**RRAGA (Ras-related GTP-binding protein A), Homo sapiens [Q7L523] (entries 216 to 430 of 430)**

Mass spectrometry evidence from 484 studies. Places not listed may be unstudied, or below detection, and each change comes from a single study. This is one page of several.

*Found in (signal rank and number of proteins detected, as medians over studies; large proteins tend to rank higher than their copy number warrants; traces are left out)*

- pancreas; rank 3100 of 6200 (1 study)
- craniopharyngioma; rank 2400 of 3600 (1 study)
- N/TERT-1 keratinocytes; rank 3300 of 6900 (1 study)
- AML blasts; rank 3000 of 5800 (2 studies, 2500 to 3600)
- primary hepatocytes; rank 2900 of 5400 (2 studies, 2800 to 3000)
- OMM2.3 cells; rank 2300 of 3300 (1 study)
- heart left ventricle; rank 3000 of 5500 (1 study)
- blood platelets; rank 2600 of 4100 (1 study)
- Panc-1 cells; rank 3200 of 6600 (2 studies, 2800 to 3700)
- LP-1 cells; rank 3600 of 8100 (1 study)
- meibomian gland carcinoma cells; rank 2500 of 3800 (1 study)
- U937 cells; rank 3000 of 5700 (4 studies, 2400 to 3200)
- THP-1 cells; rank 2700 of 4400 (5 studies, 1200 to 3600)
- melanoma; rank 3500 of 7300 (3 studies, 1800 to 3700)
- dermal microvascular endothelial cells; rank 3300 of 6700 (2 studies, 2400 to 4200)
- liver; rank 3000 of 5400 (6 studies, 1400 to 4200)
- CD8+ CAR-T cells; rank 3300 of 6400 (1 study)
- giant cell tumor of bone cells; rank 3500 of 7000 (1 study)
- KCNR cells; rank 3800 of 8700 (1 study)
- OVCAR-8 cells; rank 3400 of 6600 (1 study)
- BT40 cells; rank 2800 of 4600 (1 study)
- OPM-2 cells; rank 3800 of 8100 (1 study)
- CD34+ hematopoietic stem/progenitor cells; rank 3500 of 7000 (1 study)
- HepG2 cells; rank 3700 of 7800 (7 studies, 2500 to 5000)
- Huh7 cells; rank 3600 of 7200 (7 studies, 2800 to 6700)
- COR-L24 cells; rank 3900 of 8500 (1 study)
- MKL-1 cells (Homo sapiens with Merkel cell polyomavirus); rank 2600 of 3900 (1 study)
- iPSC-derived endothelial cells; rank 3400 of 6700 (1 study)
- U1 cells (Homo sapiens with Human immunodeficiency virus 1); rank 3400 of 6400 (1 study)
- iPSC-derived astrocytes (Homo sapiens with JC polyomavirus); rank 3700 of 7600 (1 study)
- MM.1S cells; rank 3500 of 6800 (3 studies, 3000 to 4100)
- KM12SM cells; rank 3500 of 6700 (1 study)
- 293T cells (Homo sapiens with Severe acute respiratory syndrome coronavirus 2); rank 3700 of 7600 (1 study)
- cerebral cortex; rank 3300 of 6100 (2 studies, 3000 to 3600)
- induced pluripotent stem cells; rank 3800 of 7800 (8 studies, middle half 2500 to 4300)
- urinary bladder; rank 2900 of 4600 (1 study)
- OVCAR-3 cells; rank 3700 of 7300 (1 study)
- Jurkat cells; rank 3500 of 6800 (7 studies, 2200 to 6100)
- H4 cells; rank 3100 of 5100 (1 study)
- iPSC-derived astrocytes; rank 3600 of 6900 (2 studies, 3300 to 3900)
- 293T cells; rank 3800 of 7600 (1 study)
- stem cell-derived cardiomyocyte aggregates; rank 2700 of 4000 (1 study)
- CD34+ bone marrow cells; rank 2800 of 4100 (1 study)
- MIA PaCa-2 cells; rank 3400 of 6100 (5 studies, 2100 to 5300)
- SNU-423 cells; rank 3500 of 6600 (1 study)
- K562 cells; rank 3800 of 7700 (7 studies, 1700 to 5400)
- NCI-H292 cells; rank 3400 of 6000 (1 study)
- patient-derived tumoroids; rank 3600 of 6600 (1 study)
- A549 cells (Homo sapiens with Human adenovirus C serotype 5); rank 3300 of 5600 (1 study)
- colon; rank 3100 of 4800 (1 study)
- Ewing sarcoma xenograft tumors (Homo sapiens with Mus musculus); rank 3300 of 5600 (1 study)
- HUVEC; rank 3600 of 6500 (3 studies, 3100 to 3700)
- colorectal tumor; rank 4000 of 8000 (2 studies, 2800 to 5300)
- SNU-C5 cells (Homo sapiens with Escherichia coli); rank 4300 of 9100 (1 study)
- tumor pericytes; rank 3400 of 5600 (1 study)
- TIG-3 cells; rank 3700 of 6700 (1 study)
- sperm; rank 3800 of 6800 (2 studies, 2500 to 5000)
- cancer cell lines; rank 3700 of 6600 (1 study)
- HCT116 cells; rank 4200 of 8300 (7 studies, 3200 to 6300)
- pericytes; rank 3700 of 6500 (1 study)
- PEO1 cells; rank 3700 of 6300 (1 study)
- Hs 578T cells; rank 3500 of 5800 (1 study)
- pancreatic cancer cells; rank 3900 of 7000 (2 studies, 3900 to 4000)
- breast tumor; rank 3800 of 6700 (1 study)
- Huh7 cells (Homo sapiens with Severe acute respiratory syndrome coronavirus 2); rank 4100 of 7600 (1 study)
- SK-N-BE(2)-C cells; rank 3200 of 4700 (1 study)
- iPSC-derived neurons; rank 3900 of 6800 (4 studies, 2100 to 4600)
- endothelial colony forming cells; rank 4300 of 8300 (1 study)
- LNCaP AI cells; rank 3900 of 6700 (1 study)
- pancreatic duct-like organoids; rank 3400 of 5200 (2 studies, 2800 to 4000)
- Hep3B2.1-7 cells; rank 3800 of 6600 (1 study)
- NALM-6 cells; rank 4300 of 8100 (1 study)
- bladder cancer cell lines; rank 3300 of 4900 (1 study)
- SNU-C5 cells; rank 4300 of 8000 (1 study)
- iPSC-derived retinal pigment epithelium; rank 4200 of 7600 (1 study)
- MDA-MB-468 cells; rank 4500 of 8800 (2 studies, 4400 to 4600)
- AML cells; rank 3600 of 5700 (3 studies, 2600 to 4000)
- U2OS cells; rank 3900 of 6600 (5 studies, 2500 to 5100)
- Calu-3 cells (Homo sapiens with Severe acute respiratory syndrome coronavirus 2); rank 3700 of 5700 (2 studies, 2800 to 4500)
- HaCaT cells; rank 4400 of 8400 (1 study)
- HT-29 cells; rank 4400 of 8300 (2 studies, 4400 to 4500)
- SW620 cells; rank 4000 of 6800 (3 studies, 2900 to 4300)
- colon goblet cells; rank 4000 of 6800 (1 study)
- hTERT RPE-1 cells; rank 4400 of 7800 (2 studies, 4100 to 4600)
- SEM cells; rank 4500 of 8100 (1 study)
- Ishikawa cells; rank 4100 of 6800 (1 study)
- HT-1080 cells; rank 4600 of 8200 (1 study)
- SW1463 cells; rank 4800 of 8600 (1 study)
- neural stem cells; rank 4800 of 8400 (2 studies, 3700 to 6000)
- glioblastoma cells; rank 4300 of 6700 (2 studies, 2100 to 6600)
- pericytes (Homo sapiens with Human immunodeficiency virus 1 with Severe acute respiratory syndrome coronavirus 2); rank 4300 of 6500 (1 study)
- iPSC-derived cardiomyocytes; rank 5000 of 8800 (2 studies, 4300 to 5700)
- iPSC-derived neural cells; rank 4900 of 8300 (1 study)
- Flp-In 293 cells; rank 4700 of 7700 (1 study)
- IMR-90 cells; rank 4700 of 7500 (1 study)
- Huh7 cells (Homo sapiens with MERS coronavirus); rank 4500 of 6900 (1 study)
- 1321N1 cells; rank 5700 of 11000 (1 study)
- pericytes (Homo sapiens with Severe acute respiratory syndrome coronavirus 2); rank 4400 of 6500 (1 study)
- T24 cells; rank 4800 of 7700 (2 studies, 3000 to 6600)
- MCF7 and T47D cells; rank 4700 of 7400 (1 study)
- trophectoderm-like cells; rank 5200 of 8600 (1 study)
- D283 Med cells; rank 5500 of 9600 (1 study)
- OCI-Ly1 cells; rank 5000 of 7900 (1 study)
- MelJuSo cells; rank 4600 of 6700 (1 study)
- prostate cancer organoids; rank 4800 of 7100 (1 study)
- SU.86.86 cells; rank 5100 of 7900 (1 study)
- lymphoma cell lines; rank 5500 of 9100 (1 study)
- BLM cells; rank 5100 of 7700 (1 study)
- Flp-In T-REx 293 cells; rank 5300 of 8300 (1 study)
- leukemic stem/progenitor cells; rank 5300 of 7800 (1 study)
- HEK293 Flp-In cells; rank 5500 of 8400 (1 study)
- cerebral organoids; rank 5200 of 7500 (3 studies, 3000 to 5400)
- BT-20 cells; rank 5400 of 8100 (1 study)
- HMC3 cells; rank 5500 of 8200 (1 study)
- medulloblastoma; rank 5600 of 8200 (1 study)
- PSN1 cells; rank 5900 of 8900 (1 study)
- medulloblastoma tumor; rank 5700 of 8300 (1 study)
- LS180 cells; rank 6800 of 11000 (1 study)

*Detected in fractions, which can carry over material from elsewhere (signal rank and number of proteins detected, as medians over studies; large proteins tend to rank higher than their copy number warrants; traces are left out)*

- A549 cells, late endosomes (Homo sapiens with Influenza A virus); rank 380 of 7200 (1 study)
- engineered vascular tissue, ECM-enriched extract (guanidine); rank 880 of 7800 (1 study)
- engineered vascular tissue, soluble extract; rank 1200 of 8100 (1 study)
- NB-EBC1 cells, plasma membrane; rank 990 of 5000 (1 study)
- K562 cells, lysosomes; rank 930 of 3700 (1 study)
- HEK293F cells, cytoplasm; rank 1300 of 5700 (1 study)
- retinal pigment epithelium, mitochondria-enriched fraction; rank 1200 of 4100 (1 study)
- A549 cells, early endosomes (Homo sapiens with Influenza A virus); rank 1700 of 7400 (1 study)

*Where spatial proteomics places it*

- cytoplasm; MRC-5 cells, fibroblasts
- cytosol; NCI-H2009 cells, iNeurons

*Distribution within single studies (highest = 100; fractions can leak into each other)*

- pleura cancer cell lines 100, thyroid cancer cells 81, central nervous system cancer cell lines 79, breast cancer cell lines 64, down to bone cancer cell lines 34
- SK-MEL-3 cells 100, SK-MEL-1 cells 82, G-361 cells 63, SH-4 cells 62, down to RPMI-7951 cells 41
- COG-LL-394h cells 100, COG-LL-355h cells 81, TALL-104 cells 80, BE-13 cells 73, down to SEM cells 38
- COR-L24 cells 100, SU.86.86 cells 37, TT cells 26, KYSE-270 cells 11
- adipocytes 100, white adipose tissue 71, stromal vascular fraction 46
- JHOC-5 cells 100, CaOV3 cells 77, KURAMOCHI cells 74, SK-OV-3 cells 71, down to A2780 cells 33
- fractions of MDA-MB-231 cells: small extracellular vesicles 100, motile vesicles 57, blebbisomes 49, large extracellular vesicles 45

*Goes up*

- BT-549 triple-negative breast cancer cells vs non-tumorigenic MCF-10A cells, in human BT-549 breast cancer cells vs human MCF-10A breast epithelial cells: 19× (n=9)
- tazemetostat vs DMSO, wild-type HIV-1 infection, in human CD4+ T cells infected in vitro with wild-type HIV-1: 1.8× (n=6)
- 1% O2 vs 20% O2 for 7 days, in primary human coronary artery endothelial cells cultured for 7 days: 1.8× (n=5)
- cortical organoids (IDMA medium) vs undifferentiated iPSCs, in 10-week cortical organoids differentiated from human induced pluripotent stem cells vs human induced pluripotent stem cells (UCLiOO017-A-1 line): 6.2× (n=3)
- cortical organoids (BrainPhys medium) vs undifferentiated iPSCs, in 10-week cortical organoids differentiated from human induced pluripotent stem cells vs human induced pluripotent stem cells (UCLiOO017-A-1 line): 7.7× (n=3)
- Torin plus ATR inhibitor vs Torin alone, in cultured human cells (FamC set): 1.4× (n=4)
- Torin plus ATR inhibitor vs Torin alone, in cultured human cells (FamB set): 1.7× (n=4)
- 30 days of differentiation vs undifferentiated stem cells, in human neocortex-derived neuroepithelial stem cell cultures: 2.3× (n=3)
- 60 days of differentiation vs undifferentiated stem cells, in human neocortex-derived neuroepithelial stem cell cultures: 3.3× (n=3)
- 90 days of differentiation vs undifferentiated stem cells, in human neocortex-derived neuroepithelial stem cell cultures: 4.3× (n=3)
- 120 days of differentiation vs undifferentiated stem cells, in human neocortex-derived neuroepithelial stem cell cultures: 2× (n=2)
- gefitinib-resistant HCC827/GR vs parental HCC827, in human HCC827 lung adenocarcinoma cells: 2.5× (n=3)
- hypoxia (1% O2, 1 week) vs normoxia (21% O2), in human HEK293 wild-type cells: 1.5× (n=3)
- TSPAN3 overexpression vs CD63 overexpression, in extracellular vesicles from human HEK-293T cells: 2.6× (n=3)
- DMAG-17 (3 days) vs untreated, in proliferative early-passage human IMR90 lung fibroblasts: 1.7× (n=3)
- Ngn2-induced neurons (18 days) vs hiPSCs, in human hiPSC-derived Ngn2-induced neurons vs human hiPSCs: 4.1× (n=2)
- day 1 vs day 0 of neuronal differentiation, in H9 human embryonic stem cells differentiating into induced neurons by NGN2 induction: 1.5× (n=2)
- day 2 vs day 0 of neuronal differentiation, in H9 human embryonic stem cells differentiating into induced neurons by NGN2 induction: 1.6× (n=2)
- day 4 vs day 0 of neuronal differentiation, in H9 human embryonic stem cells differentiating into induced neurons by NGN2 induction: 2× (n=2)
- day 6 vs day 0 of neuronal differentiation, in H9 human embryonic stem cells differentiating into induced neurons by NGN2 induction: 1.9× (n=2); this study has 3 more such comparisons
- day 7 of neuronal induction vs undifferentiated iPSCs, in human iPSC-derived cells carrying doxycycline-inducible NGN2, cultured feeder-free: 2.2× (n=3)
- day 14 of neuronal induction vs undifferentiated iPSCs, in human iPSC-derived cells carrying doxycycline-inducible NGN2, cultured feeder-free: 2.7× (n=3)
- day 60 vs day 5 of maturation, cTnC D65A mutant, in human iPSC-derived cardiomyocytes: 4.8× (n=3)
- day 17 of differentiation vs day 0, in human induced pluripotent stem cells differentiated into keratinocytes in culture: 2× (n=5)
- day 7 of neuronal differentiation vs undifferentiated iPSCs, in human KOLF2.1J iPSCs differentiated into neurons in culture: 2.5× (n=5)
- day 10 of neuronal differentiation vs undifferentiated iPSCs, in human KOLF2.1J iPSCs differentiated into neurons in culture: 2.2× (n=5)
- day 14 of neuronal differentiation vs undifferentiated iPSCs, in human KOLF2.1J iPSCs differentiated into neurons in culture: 2.2× (n=5)
- day 21 of neuronal differentiation vs undifferentiated iPSCs, in human KOLF2.1J iPSCs differentiated into neurons in culture: 2.4× (n=5)
- day 28 of neuronal differentiation vs undifferentiated iPSCs, in human KOLF2.1J iPSCs differentiated into neurons in culture: 1.8× (n=5)
- day 4 of differentiation vs day 0 iPSCs, in human Ff-I01 iPSCs differentiated into hepatocyte-like cells in 2D culture: 1.4× (n=2)
- day 7 of differentiation vs day 0 iPSCs, in human Ff-I01 iPSCs differentiated into hepatocyte-like cells in 2D culture: 1.6× (n=3)
- day 9 of differentiation vs day 0 iPSCs, in human Ff-I01 iPSCs differentiated into hepatocyte-like cells in 2D culture: 1.6× (n=3)
- MYLIP knockdown vs non-targeting control, in lysosomes isolated by Lyso-IP from human K562 CRISPRi cells (total lysosomal extract): 1.7× (n=3)
- day 15 of differentiation vs day 0, wild type, in human LUHMES cells differentiated towards neurons in culture: 3.2× (n=3)
- palbociclib (7 days) vs DMSO, in serum-containing medium, in human MDA-MB-231 breast cancer cells: 1.3× (n=2)
- palbociclib (7 days) vs DMSO, serum-free medium for the last 24 h, in human MDA-MB-231 breast cancer cells: 1.3× (n=3)
- MDA-MB-231 triple-negative breast cancer cells vs non-tumorigenic MCF-10A cells, in human MDA-MB-231 breast cancer cells vs human MCF-10A breast epithelial cells: 5.8× (n=9)
- formalin-fixed paraffin-embedded vs fresh frozen preservation, in WHO grade I meningioma tumour tissue from patients: 2× (n=8)
- 100 nM crenolanib vs DMSO control, in extracellular vesicles secreted by human MOLM-14 acute myeloid leukemia cells: 1.9× (n=3)
- 10 nM crenolanib plus 50 nM HPI-1 vs DMSO control, in extracellular vesicles secreted by human MOLM-14 acute myeloid leukemia cells: 1.8× (n=3)
- IFN-γ (48 h) vs no IFN-γ, both with negative control siRNA, in human NCI-H1944 lung adenocarcinoma cells: 1.3× (n=3)
- RMC-7977 (168 h) vs DMSO, in human PANC-1 pancreatic cancer cells: 1.8× (n=3)
- signet ring carcinoma cells vs non-cancerous epithelial cells, in laser-microdissected cells from formalin-fixed prostate tissue of a patient with signet ring cell carcinoma: 2.1× (n=3)
- day 8 vs day 0 of neuronal induction, 2D culture, in human ReNcell neural stem cells differentiated into neurons: 1.7× (n=2)
- day 18 vs day 0 of neuronal induction, 2D culture, in human ReNcell neural stem cells differentiated into neurons: 1.8× (n=2)
- day 3 vs day 0 of neuronal induction, 3D culture, in human ReNcell neural stem cells differentiated into neurons: 1.6× (n=2)
- day 8 vs day 0 of neuronal induction, 3D culture, in human ReNcell neural stem cells differentiated into neurons: 1.9× (n=2)
- day 18 vs day 0 of neuronal induction, 3D culture, in human ReNcell neural stem cells differentiated into neurons: 2.9× (n=2)
- 10 µM TBBPA vs DMSO (8 days), in in vitro differentiated human SGBS adipocytes: 1.8× (n=4)
- differentiation for 10 days vs undifferentiated, wild type, in human SH-SY5Y neuroblastoma cells: 2.1× (n=3)
- periprosthetic joint infection vs non-infectious arthroplasty failure, in sonicate fluid from arthroplasty components removed at revision surgery from people: 2× (n=24)
- PMA-differentiated M0 macrophages vs undifferentiated THP-1 monocytes, in PMA-differentiated human THP-1 macrophages vs human THP-1 cells: 2.5× (n=3)
- aging vs control, in human WI-38 fibroblast cells: 1.5×

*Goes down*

- SARS-CoV-2 infection vs mock, in primary human brain astrocytes cultured from healthy cortical tissue: 1.3× (n=3)
- HIV-1 and SARS-CoV-2 co-infection vs mock, in primary human brain astrocytes cultured from healthy cortical tissue: 1.3× (n=3)
- EBV infection (4 days) vs uninfected, in primary B cells isolated from human peripheral blood and cultured: 2.3× (n=3)
- EBV infection (7 days) vs uninfected, in primary B cells isolated from human peripheral blood and cultured: 2.5× (n=3)
- EBV infection (14 days) vs uninfected, in primary B cells isolated from human peripheral blood and cultured: 2.2× (n=3)
- PFN1 overexpression vs empty vector, in human NCI-H1299 lung adenocarcinoma cells: 2.1× (n=3)
- iPSC 201B7 vs parental dermal fibroblasts, in human induced pluripotent stem cells 201B7 vs human dermal fibroblasts HDF1388 in culture: 5.3× (n=3)
- passage 0 vs day 17 of differentiation, in human induced pluripotent stem cells differentiated into keratinocytes in culture: 1.6× (n=5)
- ATP6V1E1 knockdown vs non-targeting control, in lysosomes isolated by Lyso-IP from human K562 CRISPRi cells (total lysosomal extract): 2.1× (n=3)
- LNCaP prostate cancer cells vs benign RWPE-1 cells, both in MEM, in human LNCaP prostate cancer cells vs human RWPE-1 benign prostate epithelial cells: 1.6× (n=3)
- CAF-induced MDSC vs immature dendritic cells, in monocyte-derived myeloid cells from healthy human blood donors: 2.3× (n=3)
- 48 h after enzymatic dissociation vs undissociated monolayer, in human induced pluripotent stem cell-derived retinal pigment epithelium monolayers: 1.6× (n=3)
- TBXT-inhibiting DARPin D4 vs control DARPin E3_5, both with non-targeting sgRNA, in human UM-Chor1 chordoma cells expressing Cas9: 1.5× (n=3)
- reconditioning with whole blood vs decellularized, in tissue-engineered human veins: 1.4× (n=15)

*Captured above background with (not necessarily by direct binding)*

- wild-type envelope pull-down vs control pull-down, in anti-FLAG pull-downs from human HaCaT keratinocytes expressing FLAG-tagged dengue virus envelope protein: quantified only in HaCaT WT E (n=3)
- E273T envelope pull-down vs control pull-down, in anti-FLAG pull-downs from human HaCaT keratinocytes expressing FLAG-tagged dengue virus envelope protein: quantified only in HaCaT E273T (n=3)
- lysosomal APEX2 (LAMP1) vs cytosolic APEX2 (NES), in streptavidin pull-downs of APEX2-biotinylated proteins from human HEK293T cells: 20× (n=3)
- late endosome/lysosome APEX2 (LAMTOR1) vs cytosolic APEX2 (NES), in streptavidin pull-downs of APEX2-biotinylated proteins from human HEK293T cells: 9.7× (n=3)

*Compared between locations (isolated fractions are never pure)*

- late vs early endosomes, infected without amphotericin B, in Homo sapiens A549 cells: 7.2× higher (n=3)
- primary adipocytes vs stromal vascular fraction, in Homo sapiens: 2× higher (n=7)
- density fraction 8 vs fraction 1, in extracellular vesicles isolated by density gradient from postmortem brain tissue of individuals with Alzheimer's disease: 2.8× higher (n=5)
- nucleus vs cytosol, resting cells, in Homo sapiens CD4+ T cells: 1.9× lower (n=3)
- membrane/organelle fraction vs cytosol, resting cells, in Homo sapiens CD4+ T cells: 2.4× lower (n=3)
- nuclear fraction vs cytoplasmic fraction, in Homo sapiens HEK293F cells: 2.9× lower (n=4)
- KURAMOCHI vs NIHOVCAR3 cells, in Homo sapiens: 1.6× higher (n=6)
- MoVes vs small EVs, in extracellular vesicles from human MDA-MB-231 breast cancer cells: 1.6× lower (n=3)

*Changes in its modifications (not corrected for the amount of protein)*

- K230 acetylation (Q7L523): MS-275 (3 µM, 24 h) vs untreated, in human HAP1 cells: 1.4× higher (n=3)